## Mus musculus Chac2 – Putative glutathione-specific gamma-glutamylcyclotransferase 2

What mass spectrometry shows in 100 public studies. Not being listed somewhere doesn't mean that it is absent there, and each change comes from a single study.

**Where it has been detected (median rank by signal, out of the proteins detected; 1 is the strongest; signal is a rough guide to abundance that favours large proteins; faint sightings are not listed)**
LM3 cells | #590 of 5800 (1 study)
Hepa 1-6 cells | #2000 of 6100 (2 studies, 720 to 3400)
skeletal muscle | #1900 of 4100 (4 studies, 430 to 5000)
reticulocytes | #1500 of 2500 (1 study)
pelvis | #2400 of 6100 (1 study)
soleus muscle | #2000 of 3800 (2 studies, 1500 to 2500)
quadriceps muscle | #2200 of 4700 (2 studies, 1900 to 2500)
rectus femoris muscle | #1700 of 2700 (1 study)
spinal cord stem cell cultures | #3000 of 7700 (1 study)
forearm bone | #2900 of 6400 (1 study)
cerebral cortex | #3000 of 6900 (2 studies, 2800 to 3300)
pancreas | #3400 of 7400 (2 studies, 2800 to 4000)
pancreatic epithelial cells | #2900 of 5400 (1 study)
liver | #2900 of 5400 (49 studies, middle half 2600 to 3400)
small intestine | #3300 of 6900 (1 study)
gastrocnemius muscle | #2800 of 4700 (2 studies, 2800 to 2900)
kidney | #3400 of 6300 (10 studies, middle half 3300 to 3800)
heart | #3000 of 4700 (4 studies, 2200 to 4300)
round spermatids | #3500 of 6100 (2 studies, 3200 to 3700)
hippocampus | #3800 of 6600 (3 studies, 3400 to 4000)
skin fibroblasts | #3500 of 5400 (1 study)
pancreatic cancer organoids | #3400 of 5100 (1 study)
cortical neurons | #4600 of 8600 (1 study)
cortex | #4200 of 6700 (1 study)
pancreatic islets | #4700 of 8500 (2 studies, 3700 to 5800)
spleen | #4800 of 8600 (3 studies, 3800 to 5300)
brain | #4200 of 6600 (5 studies, 3800 to 7200)
cerebellum | #4100 of 6000 (1 study)
embryonic fibroblasts | #4500 of 7200 (4 studies, 860 to 4800)
podocytes | #4700 of 7400 (1 study)
CD8+ T cells | #4900 of 7900 (1 study)
bone marrow | #5000 of 7600 (2 studies, 3800 to 6200)
MIN6 cells | #5400 of 8300 (1 study)
testis | #5700 of 8400 (1 study)

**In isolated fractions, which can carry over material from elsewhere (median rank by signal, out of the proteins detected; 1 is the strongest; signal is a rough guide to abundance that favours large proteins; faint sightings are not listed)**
small intestinal epithelial cells, cytosol | #960 of 4900 (1 study)
mesothelial cells, cytosol | #1000 of 4200 (1 study)

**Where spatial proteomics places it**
cytoplasm | liver

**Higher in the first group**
splenic CD23+ B cells from mice, purified and stimulated in vitro; TLR9 ligand added vs none, in wild-type B cells stimulated with anti-IgM and anti-CD40: 4.2× (n=4)
splenic CD23+ B cells from mice, purified and stimulated in vitro; TLR9 ligand added vs none, in Rock1 knockout B cells stimulated with anti-IgM and anti-CD40: 4.3× (n=4)
kidney of C57BL/6J mice; 4 weeks vs 1 week of age: 2.8× (n=10)
cultured primary mouse mast cells; IgE and IL-33 vs untreated: quantified only in IgE + IL-33 (n=4)
cultured primary mouse mast cells; IL-4 and IL-33 vs untreated: quantified only in IL-4 + IL-33 (n=4)
cultured primary mouse mast cells; IgE, IL-4 and IL-33 vs untreated: quantified only in IgE + IL-4 + IL-33 (n=4)
sorted male germ cells from mouse testis; early diplotene vs late pachytene spermatocytes: 4.7× (n=3)

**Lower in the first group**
tibial bone marrow of adult male C57BL/6JCrl mice; adenine-induced chronic kidney disease vs control diet, both vehicle-treated: 1.5× (n=5)
EpCAM+ colonic epithelial cells sorted from distal colon of C57BL/6 mice; CRM12 C. rodentium-attached cells (6 dpi) vs uninfected: 1.5× (n=3)
livers of adult female mice after 24 h fasting; hepatocyte Tsc1 knockout with RagA GTP vs wild type: 1.3× (n=4)
pancreas of mice; cerulein-induced acute pancreatitis vs sham: 1.6× (n=6)
right ventricle of mice; Pkp2 conditional knockout vs control: 1.8× (n=5)
spleen of C57BL/6J mice; 4 weeks vs 1 week of age: 2× (n=10)
spleen of C57BL/6J mice; 8 weeks vs 4 weeks of age: 2.1× (n=10)

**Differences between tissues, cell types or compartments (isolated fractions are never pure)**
Mus musculus; dorsal spinal cord vs dorsal root ganglia: 2.1× higher (n=6)